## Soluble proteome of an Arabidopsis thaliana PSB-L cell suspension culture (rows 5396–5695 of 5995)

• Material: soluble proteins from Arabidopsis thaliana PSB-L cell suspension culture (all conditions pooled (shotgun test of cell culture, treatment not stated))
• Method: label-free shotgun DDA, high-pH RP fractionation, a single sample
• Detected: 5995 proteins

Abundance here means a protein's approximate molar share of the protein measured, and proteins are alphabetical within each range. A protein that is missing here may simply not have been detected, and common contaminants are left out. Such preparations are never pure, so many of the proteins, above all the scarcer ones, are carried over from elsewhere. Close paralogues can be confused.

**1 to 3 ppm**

| gene | accession | protein |
| --- | --- | --- |
| AAF | Q9C8Y4 | Senescence-associated protein AAF, chloroplastic |
| ABCB4 | O80725 | ABC transporter B family member 4 |
| ABCF5 | Q9LV93 | ABC transporter F family member 5 |
| ABCG36/ABCG35 | Q9XIE2 | ABC transporter G family member 36 |
| ABO6 | Q9FF84 | RNA helicase |
| ACA8 | Q9LF79 | Calcium-transporting ATPase 8, plasma membrane-type |
| ALKBH1D | F4KAV2 | DNA N(6)-methyladenine demethylase ALKBH1D |
| ALT3 | Q8W583 | Acyl-acyl carrier protein thioesterase ATL3, chloroplastic |
| APC1 | Q9FFF9 | Anaphase-promoting complex subunit 1 |
| ARC3 | Q6F6B5 | Protein ACCUMULATION AND REPLICATION OF CHLOROPLASTS 3, chloroplastic |
| ARC5 | Q84N64 | Dynamin-like protein ARC5 |
| ARC6 | Q9FIG9 | Protein ACCUMULATION AND REPLICATION OF CHLOROPLASTS 6, chloroplastic |
| ARI1 | Q949V6 | Probable E3 ubiquitin-protein ligase ARI1 |
| ARID1 | Q84JT7 | AT-rich interactive domain-containing protein 1 |
| ARID4 | Q6NQ79 | AT-rich interactive domain-containing protein 4 |
| ASK20 | A8MQG7 | SKP1-like protein 20 |
| ASPG1 | Q9LS40 | Protein ASPARTIC PROTEASE IN GUARD CELL 1 |
| At1g04830 | A0A1P8AWI2 | Ypt/Rab-GAP domain of gyp1p superfamily protein |
| At1g09160 | O80492 | Probable protein phosphatase 2C 5 |
| At1g10300 | A0A1P8AV84 | Nucleolar GTP-binding protein 1 |
| At1g11800 | Q9SA95 | At1g11800/F25C20_3 |
| At1g13190 | Q9SAF2 | F3F19.21 protein |
| At1g17220 | Q9SHI1 | Translation initiation factor IF-2, chloroplastic |
| At1g17360 | Q9LQI8 | F28G4.18 protein |
| At1g22930 | B3H5L7 | T-complex protein 11 |
| At1g24267 | Q8GYC5 | At1g24268 |
| At1g26330 | F4IE61 | DNA binding protein |
| At1g47340 | Q0V7S0 | F-box protein At1g47340 |
| At1g54530 | Q3ECP9 | Calcium-binding EF hand family protein |
| At1g62930 | Q9LQ14 | Pentatricopeptide repeat-containing protein At1g62930, chloroplastic |
| At1g64650 | A8MR14 | Molybdate-anion transporter |
| At1g65020 | Q5XF12 | At1g65020 |
| At1g65150 | Q9S9J5 | T23K8.6 |
| At1g67690 | F4HTQ1 | Probable thimet oligopeptidase |
| At1g74580 | Q9CA58 | Putative pentatricopeptide repeat-containing protein At1g74580 |
| At1g76280 | Q9SGQ6 | Pentatricopeptide repeat-containing protein At1g76280 |
| At1g76720 | F4I410 | Eukaryotic translation initiation factor 5B |
| At1g78830/At1g78820 | Q9ZVA2 | EP1-like glycoprotein 2 |
| At1g79540 | Q9SAJ5 | Pentatricopeptide repeat-containing protein At1g79540 |
| At2g16900 | Q9ZVX3 | Expressed protein |
| At2g18940 | O64624 | Pentatricopeptide repeat-containing protein At2g18940, chloroplastic |
| At2g20020 | Q9SL79 | CRS2-associated factor 1, chloroplastic |
| At2g22650 | A0A1P8AZG2 | FAD-dependent oxidoreductase family protein |
| At2g25100 | Q9SEZ6 | Ribonuclease H2 subunit A |
| At2g40313 | Q4PL95 | Autophagy-like protein |
| At2g42395 | Q84TF7 | At2g42395 |
| At3g04130 | Q9M8W9 | Pentatricopeptide repeat-containing protein At3g04130, mitochondrial |
| At3g05130 | Q9MAA6 | Paramyosin-like protein |
| At3g12860 | Q9LTV0 | Nucleolar protein 56 |
| At3g18310 | Q9LS59 | TATA box-binding protein associated factor RNA polymerase I subunit C |
| At3g21000 | Q1PEN6 | Gag-Pol-related retrotransposon family protein |
| At3g23060/DRIP2/DRIP1 | Q9LS86 | Probable E3 ubiquitin protein ligase DRIPH |
| At3g23370 | A0A1I9LLU3 | RNA-binding (RRM/RBD/RNP motifs) family protein |
| At3g27520 | Q8LF87 | Cryptic loci regulator |
| At3g29075 | Q9LJV8 | Glycine-rich protein |
| At3g48810 | Q9M302 | Pentatricopeptide repeat-containing protein At3g48810 |
| At3g54460 | Q9M1I1 | F-box protein At3g54460 |
| At4g00390 | O23063 | Probable transcription factor At4g00390 |
| At4g01920 | Q9SYI9 | AT4g01920/T7B11_18 |
| At4g08940 | Q6NQB8 | At4g08940 |
| At4g10430 | A0A1P8B4R3 | TMPIT-like protein |
| At4g11410 | Q9LDY7 | NAD(P)-binding Rossmann-fold superfamily protein |
| At4g14310 | F4JUQ2 | KIN14B-interacting protein At4g14310 |
| At4g18030 | Q94EJ6 | Probable methyltransferase PMT14 |
| At4g20930 | Q9SUC0 | Probable 3-hydroxyisobutyrate dehydrogenase, mitochondrial |
| At4g21520 | A0A1P8B4S0 | Transducin/WD40 repeat-like superfamily protein |
| At4g21770 | Q9SVS0 | RNA pseudouridine synthase 6, chloroplastic |
| At4g24160 | O22975 | 1-acylglycerol-3-phosphate O-acyltransferase |
| At4g24200 | Q8VZM2 | Transcription elongation factor (TFIIS) family protein |
| At4g24330 | Q9STW1 | At4g24330 |
| At4g27020 | Q9SZ41 | AT4g27020/F10M23_360 |
| At4g28010 | Q9SUD8 | Pentatricopeptide repeat-containing protein At4g28010 |
| At4g28300 | F4JL78 | Formin-like protein (DUF1421) |
| At4g33140 | Q93ZF7 | AT4g33140/F4I10_70 |
| At4g38120 | A0A1P8B4N5 | ARM repeat superfamily protein |
| At5g01120 | Q9LFC4 | Uncharacterized protein F7J8_100 |
| At5g02590 | Q8LEV0 | Tetratricopeptide repeat (TPR)-like superfamily protein |
| At5g04090 | Q66GM7 | At5g04090 |
| At5g05180 | A0A1P8BB25 | Myosin heavy chain, striated protein |
| At5g12440 | Q94CJ8 | Zinc finger CCCH domain-containing protein 55 |
| At5g12920 | A0A1P8BC23 | Transducin/WD40 repeat-like superfamily protein |
| At5g14460 | Q0WVR7 | tRNA pseudouridine(55) synthase |
| At5g16590 | Q9FMD7 | Probable inactive receptor kinase At5g16590 |
| At5g19900 | B9DF92 | AT5G19900 protein |
| At5g24010 | Q9FLW0 | Probable receptor-like protein kinase At5g24010 |
| At5g24970 | F4KIL1 | Protein kinase superfamily protein |
| At5g27330 | F4K498 | Prefoldin chaperone subunit family protein |
| At5g35200 | Q9LHS0 | Putative clathrin assembly protein At5g35200 |
| At5g35400 | Q8GUL5 | tRNA pseudouridine synthase |
| At5g45570 | Q9FH44 | Ulp1 protease family protein |
| At5g49530 | Q9FGZ3 | SIN-like family protein |
| At5g55860 | Q9LVQ4 | WEB family protein At5g55860 |
| At5g58100 | F4KDI6 | Transmembrane protein |
| At5g64320 | Q9FMF6 | Pentatricopeptide repeat-containing protein At5g64320, mitochondrial |
| At5g67130 | Q93XX5 | PI-PLC X domain-containing protein At5g67130 |
| ATDOB6 | Q9FK18 | KIB1-4 beta-propeller domain-containing protein |
| ATEH1 | Q9LM78 | Calcium-binding EF hand family protein |
| ATEH2 | A0A1P8AQ08 | Calcium-binding EF hand family protein |
| ATHB-14 | O04291 | Homeobox-leucine zipper protein ATHB-14 |
| ATJ16 | Q8VXV4 | Chaperone protein dnaJ 16 |
| ATSEC20 | Q1LYX4 | At3g24315 |
| AUL1 | Q9FWS1 | Auxilin-like protein 1 |
| AUXILIN-LIKE4 | F4JPR4 | Chaperone DnaJ-domain superfamily protein |
| B'ALPHA | O04375 | Serine/threonine protein phosphatase 2A 57 kDa regulatory subunit B' alpha isoform |
| B'THETA/B'ETA | Q8LF36 | Serine/threonine protein phosphatase 2A 57 kDa regulatory subunit B' theta isoform |
| B'ZETA | Q9LVE2 | Serine/threonine protein phosphatase 2A 59 kDa regulatory subunit B' zeta isoform |
| BAM3 | O23553 | Beta-amylase 3, chloroplastic |
| BCHC1 | F4JD14 | BEACH domain-containing protein C1 |
| BEH2 | Q94A43 | BES1/BZR1 homolog protein 2 |
| BGAL5/BGAL4/BGAL12/… | Q9MAJ7 | Beta-galactosidase 5 |
| BGLC1 | Q8W112 | Beta-D-glucan exohydrolase-like protein |
| BGLC3 | Q0WNW0 | Glycosyl hydrolase family protein |
| BPG2 | Q8W4I6 | GTP-binding protein BRASSINAZOLE INSENSITIVE PALE GREEN 2, chloroplastic |
| BRM | Q6EVK6 | ATP-dependent helicase BRM |
| BRP1 | F4IXH3 | P-loop containing nucleoside triphosphate hydrolases superfamily protein |
| BTAF1 | B5BT18 | TATA-binding protein-associated factor BTAF1 |
| BTL06 | A0A1P8AQV3 | RING-type E3 ubiquitin transferase |
| BZIP29 | Q8H1F0 | bZIP transcription factor 29 |
| BZR2 | Q9LN63 | Protein BRASSINAZOLE-RESISTANT 2 |
| CAD4 | P48523 | Cinnamyl alcohol dehydrogenase 4 |
| CAD8 | Q02972 | Cinnamyl alcohol dehydrogenase 8 |
| CAPH | Q564K3 | Condensin complex subunit 2 |
| CDC48C | Q9SS94 | Cell division control protein 48 homolog C |
| CESA1/CESA10 | O48946 | Cellulose synthase A catalytic subunit 1 [UDP-forming] |
| CHR24 | Q8W103 | Protein CHROMATIN REMODELING 24 |
| CID12 | Q9S7N9 | Polyadenylate-binding protein-interacting protein 12 |
| CKX3 | Q9LTS3 | Cytokinin dehydrogenase 3 |
| CLPX3 | Q66GN9 | CLP protease regulatory subunit CLPX3, mitochondrial |
| CMT3 | Q94F88 | DNA (cytosine-5)-methyltransferase CMT3 |
| CPL2 | Q5YDB5 | RNA polymerase II C-terminal domain phosphatase-like 2 |
| CRTISO | Q9M9Y8 | Prolycopene isomerase, chloroplastic |
| CRY2 | Q96524 | Cryptochrome-2 |
| CTF18 | F4I5S3 | Chromosome transmission fidelity protein 18 homolog |
| CXE4 | Q9FX93 | Probable carboxylesterase 4, mitochondrial |
| CYCL1-1 | Q8RWV3 | Cyclin-L1-1 |
| D6PKL1 | Q9SUA3 | Serine/threonine-protein kinase D6PKL1 |
| DAR1 | Q8W4F0 | Protein DA1-related 1 |
| DDM1 | Q9XFH4 | ATP-dependent DNA helicase DDM1 |
| DJA5 | Q940V1 | AT4g39960/T5J17_130 |
| DL3551W | F4JJC1 | HAT transposon superfamily |
| DL3955C | F4JKW9 | ARM repeat superfamily protein |
| DRM3 | Q8H1E8 | Probable inactive DNA (cytosine-5)-methyltransferase DRM3 |
| DRP1B | Q84XF3 | Phragmoplastin DRP1B |
| DYRKP-2B | F4HQ87 | Protein kinase superfamily protein |
| EBS | F4JL28 | Chromatin remodeling protein EBS |
| ECT11 | A1L4X2 | YTH domain-containing family protein |
| ECT9 | A0A1P8AU98 | YTH domain-containing family protein |
| EIF4B3 | Q9SZP8 | Eukaryotic translation initiation factor 4B3 |
| EMB1270 | Q5G1S8 | Pentatricopeptide repeat-containing protein At3g18110, chloroplastic |
| EMB1703 | Q9M360 | Embryo defective 1703 |
| EMB1865 | Q9LS51 | CRS1 / YhbY (CRM) domain-containing protein |
| EMB2369 | Q9XEA0 | Leucine--tRNA ligase, chloroplastic/mitochondrial |
| EMB2744 | Q9FK93 | Pentatricopeptide repeat-containing protein At5g39680 |
| EMF2 | Q8L6Y4 | Polycomb group protein EMBRYONIC FLOWER 2 |
| ESD4 | Q94F30 | Ubiquitin-like-specific protease ESD4 |
| F6D8.18 | Q9SSR2 | Signal peptidase I |
| F7K15_80 | Q9LXL1 | RING/FYVE/PHD-type zinc finger family protein |
| F9F8.12 | Q9SRL6 | Outer membrane OMP85 family protein |
| FAB1D | Q9XID0 | Putative 1-phosphatidylinositol-3-phosphate 5-kinase FAB1D |
| FH1 | Q9SE97 | Formin-like protein 1 |
| FH10 | Q9SRR2 | Formin-like protein 10 |
| FIGL1 | F4JEX5 | ATPase family AAA domain-containing protein FIGL1 |
| FLIP | A0A1P8AVU0 | Holliday junction resolvase |
| FLN2 | F4I0K2 | Fructokinase-like 2, chloroplastic |
| FPP3 | Q9MA92 | Filament-like plant protein 3 |
| FTSH9 | Q9FIM2 | ATP-dependent zinc metalloprotease FTSH 9, chloroplastic |
| GA2 | Q9SAK2 | Ent-kaur-16-ene synthase, chloroplastic |
| GAUT4 | Q93ZX7 | Probable galacturonosyltransferase 4 |
| GAUT9 | Q9FWA4 | Probable galacturonosyltransferase 9 |
| GCL1 | Q9FJN7 | LanC-like protein GCL1 |
| GCS1 | F4HTM3 | Mannosyl-oligosaccharide glucosidase GCS1 |
| GET3D | Q6DYE4 | ATPase GET3D, chloroplastic |
| GN | Q42510 | ARF guanine-nucleotide exchange factor GNOM |
| GPDHC1 | O22216 | Glycerol-3-phosphate dehydrogenase [NAD(+)] GPDHC1, cytosolic |
| GPL1/GPL2/GEBP | Q8VYD2 | GLABROUS1 enhancer-binding protein-like 1 |
| GTE1 | Q84XV2 | Transcription factor GTE1 |
| GTE4 | Q9LNC4 | Transcription factor GTE4 |
| HDA2 | Q944K3 | Histone deacetylase 2 |
| HEN4 | F4KDN0 | KH domain-containing protein HEN4 |
| HERK1 | Q9LX66 | Receptor-like protein kinase HERK 1 |
| HMA1 | Q9M3H5 | Probable cadmium/zinc-transporting ATPase HMA1, chloroplastic |
| HSR4 | Q8VZG2 | Protein HYPER-SENSITIVITY-RELATED 4 |
| HULK3 | F4IZM8 | Protein HUA2-LIKE 3 |
| HVT1 | F4INY4 | DExH-box ATP-dependent RNA helicase DExH6 |
| IAP1 | Q8H0X2 | At1g18660 |
| ICR5 | Q8VYU8 | Interactor of constitutive active ROPs 5 |
| IQD32 | Q9FXI5 | Protein IQ-DOMAIN 32 |
| IRX10L | Q940Q8 | Probable beta-1,4-xylosyltransferase IRX10L |
| JASON | F4IDQ5 | Protein JASON |
| KIN7M | Q9SJU0 | Kinesin-like protein KIN-7M, chloroplastic |
| KOC1 | Q8RWX4 | Protein KINASE OF THE OUTER CHLOROPLAST MEMBRANE 1 |
| LCAT3 | Q93V61 | Phospholipase A(1) LCAT3 |
| LCAT4 | Q71N54 | Lecithin-cholesterol acyltransferase-like 4 |
| LCY1 | Q38933 | Lycopene beta cyclase, chloroplastic |
| LIG4 | Q9LL84 | DNA ligase 4 |
| LOI1 | Q0WSH6 | Pentatricopeptide repeat-containing protein At4g14850 |
| LPCAT2/LPCAT1 | Q9CAN8 | Lysophospholipid acyltransferase 2 |
| LPXC4/LPXC3/LPXC2/… | P0DKB9 | Probable UDP-3-O-acyl-N-acetylglucosamine deacetylase 4, mitochondrial |
| MADA1 | Q9SY05 | At4g02800 |
| MAIL1 | Q9SK32 | Protein MAIN-LIKE 1 |
| MDC12.6 | Q9FML3 | S-adenosyl-L-methionine-dependent methyltransferases superfamily protein |
| MDF20.5 | Q9FM77 | Isopentenyl-diphosphate delta-isomerase |
| MED13 | F4I096 | Mediator of RNA polymerase II transcription subunit 13 |
| MED16 | F4JGZ1 | Mediator of RNA polymerase II transcription subunit 16 |
| MEE12 | Q5XVF0 | TATA box-binding protein-associated factor RNA polymerase I subunit B |
| MEKK2 | O81472 | Mitogen-activated protein kinase kinase kinase 9 |
| MEM1 | F4I045 | C3HC zinc finger-like protein |
| MIEL1 | Q8VZK0 | E3 ubiquitin-protein ligase MIEL1 |
| MLH1 | Q9ZRV4 | DNA mismatch repair protein MLH1 |
| MLO8 | O22757 | MLO-like protein 8 |
| MOS1 | Q9SB63 | Protein MODIFIER OF SNC1 1 |
| MPK14/MPK7 | O23236 | Mitogen-activated protein kinase 14 |
| MTERF16 | Q0WRV2 | Mitochondrial transcription termination factor family protein |
| MTERF28 | O80701 | At1g61960 |
| MYN8.5 | A0A1P8BD90 | LOW protein: zinc finger CCCH domain protein |
| MYOB3 | Q0WNW4 | Myosin-binding protein 3 |
| MZN1.11 | A0A1P8BED6 | 2-oxoglutarate (2OG) and Fe(II)-dependent oxygenase superfamily protein |
| NBS1 | Q0H8D7 | Nibrin homolog |
| NLP1 | Q8H111 | Protein NLP1 |
| NPG1 | Q8GZN1 | Protein NPG1 |
| NTL9 | F4JN35 | Protein NTM1-like 9 |
| OEP24B | Q8H0Y1 | Outer envelope pore protein 24B, chloroplastic |
| OXR3 | A0A1P8BAM0 | TLD-domain containing nucleolar protein |
| P4H4 | Q8LAN3 | Probable prolyl 4-hydroxylase 4 |
| PAP8 | Q941D3 | Probable plastid-lipid-associated protein 8, chloroplastic |
| PAT1H2 | Q94C98 | Protein PAT1 homolog 2 |
| PBRP1 | O23215 | Plant-specific TFIIB-related protein 1 |
| PCFS4 | Q0WPF2 | Polyadenylation and cleavage factor homolog 4 |
| PCMP-E81 | Q9SR01 | Pentatricopeptide repeat-containing protein At3g04750, mitochondrial |
| PCMP-H13 | O23266 | Pentatricopeptide repeat-containing protein At4g14050, mitochondrial |
| PCMP-H14 | Q9FND7 | Putative pentatricopeptide repeat-containing protein At5g40405 |
| PCMP-H34 | Q9LW32 | Pentatricopeptide repeat-containing protein At3g26782, mitochondrial |
| PCMP-H41 | Q9SHZ8 | Pentatricopeptide repeat-containing protein At2g22070 |
| PCMP-H60 | Q9ZUW3 | Pentatricopeptide repeat-containing protein At2g27610 |
| PCMP-H68 | Q9FX24 | Pentatricopeptide repeat-containing protein At1g34160 |
| PDAT1 | Q9FNA9 | Phospholipid:diacylglycerol acyltransferase 1 |
| PDP1 | F4K4D6 | PWWP domain-containing protein 1 |
| PDS5E | Q9S9P0 | Sister chromatid cohesion protein PDS5 homolog E |
| PEX14 | Q9FXT6 | Peroxisomal membrane protein PEX14 |
| PEX6 | Q8RY16 | Peroxisomal ATPase PEX6 |
| PIP1.4/PIP1-3/PIP1-2/… | Q39196 | Probable aquaporin PIP1-4 |
| POLL | Q9FNY4 | DNA polymerase lambda |
| PRT6 | F4KCC2 | E3 ubiquitin-protein ligase PRT6 |
| PSBQ2 | Q41932 | Oxygen-evolving enhancer protein 3-2, chloroplastic |
| PSD3 | A4GNA8 | Phosphatidylserine decarboxylase proenzyme 3 |
| PSE1 | Q93V51 | Protein LEAD-SENSITIVE 1 |
| PSY1 | P37271 | Phytoene synthase 1, chloroplastic |
| PUB43 | Q9SFX2 | U-box domain-containing protein 43 |
| PURU2 | F4JP46 | Formyltetrahydrofolate deformylase 2, mitochondrial |
| PVA22 | B9DHD7 | Vesicle-associated protein 2-2 |
| RABE1A | O24466 | Ras-related protein RABE1a |
| RAPTOR1/RAPTOR2 | Q93YQ1 | Regulatory-associated protein of TOR 1 |
| RCE2 | Q9ZU75 | Probable NEDD8-conjugating enzyme Ubc12-like |
| REC2 | F4JKH6 | Protein REDUCED CHLOROPLAST COVERAGE 2 |
| REC3 | F4HZK4 | Protein REDUCED CHLOROPLAST COVERAGE 3 |
| RFS2 | Q94A08 | Probable galactinol--sucrose galactosyltransferase 2 |
| RH41 | Q3EBD3 | DEAD-box ATP-dependent RNA helicase 41 |
| RLP4 | F4HWL3 | Receptor-like protein 4 |
| RNE | F4IV66 | Ribonuclease E/G-like protein, chloroplastic |
| RPL2-C | Q8VZU4 | Large ribosomal subunit protein uL2my, C-terminal part |
| RRP6L1 | Q0WVE8 | Protein RRP6-like 1 |
| RSY3 | Q3EB11 | Adenine nucleotide alpha hydrolases-like superfamily protein |
| SAC3C | Q67XV2 | SAC3 family protein C |
| SAC7 | Q9C5G5 | Phosphoinositide phosphatase SAC7 |
| SAG101 | Q4F883 | Senescence-associated carboxylesterase 101 |
| SCL21 | Q9S7H5 | Scarecrow-like protein 21 |
| SIS8 | Q9C9U5 | Probable serine/threonine-protein kinase SIS8 |
| SMC3 | Q56YN8 | Structural maintenance of chromosomes protein 3 |
| SMP1 | Q9SHY8 | Pre-mRNA-splicing factor SLU7-A |
| SMXL7 | O80875 | Protein SMAX1-LIKE 7 |
| SNI1 | Q9SWA6 | Negative regulator of systemic acquired resistance SNI1 |
| SNL4 | O04539 | Paired amphipathic helix protein Sin3-like 4 |
| SNX4 | F4IJE1 | Phox domain-containing protein |
| SPS4 | F4JLK2 | Sucrose-phosphate synthase 4 |
| SR | Q2PGG3 | Serine racemase |
| SR45 | Q9SEE9 | Serine/arginine-rich splicing factor SR45 |
| STL2P | Q39221 | SEC12-like protein 2 |
| STY17 | Q8RWL6 | Serine/threonine-protein kinase STY17 |
| SWI3D | Q8VY05 | SWI/SNF complex subunit SWI3D |
| SYN4 | Q8W1Y0 | Sister chromatid cohesion 1 protein 4 |
| TAAC | Q9M024 | Thylakoid ADP,ATP carrier protein, chloroplastic |
| TGD2 | Q9LTR2 | Protein TRIGALACTOSYLDIACYLGLYCEROL 2, chloroplastic |
| TIR1 | Q570C0 | Protein TRANSPORT INHIBITOR RESPONSE 1 |
| TMN1 | Q940G0 | Transmembrane 9 superfamily member 1 |
| TOR | Q9FR53 | Serine/threonine-protein kinase TOR |
| TPS10 | O80738 | Probable alpha,alpha-trehalose-phosphate synthase [UDP-forming] 10 |
| TSK | Q6Q4D0 | Protein TONSOKU |
| TTL3 | Q9SIN1 | Inactive TPR repeat-containing thioredoxin TTL3 |
| UBC26 | Q8GY87 | Probable ubiquitin-conjugating enzyme E2 26 |
| UBP19 | Q9SJA1 | Ubiquitin carboxyl-terminal hydrolase 19 |
| UGT86A2 | Q9ZUV0 | UDP-glycosyltransferase 86A2 |
| VHA-a3 | Q8W4S4 | V-type proton ATPase subunit a3 |
| VPS34 | P42339 | Phosphatidylinositol 3-kinase VPS34 |
| VPS35B | F4I0P8 | Vacuolar protein sorting-associated protein 35B |
| VPS41 | P93043 | Vacuolar protein sorting-associated protein 41 homolog |
| WEB1 | O48724 | Protein WEAK CHLOROPLAST MOVEMENT UNDER BLUE LIGHT 1 |
| XI-1 | Q39160 | Myosin-5 |
| XI-G | F4IUG9 | Myosin-13 |
| XYN2 | O80596 | Endo-1,4-beta-xylanase 2 |
| ZFWD2 | Q9FNZ1 | Zinc finger CCCH domain-containing protein 63 |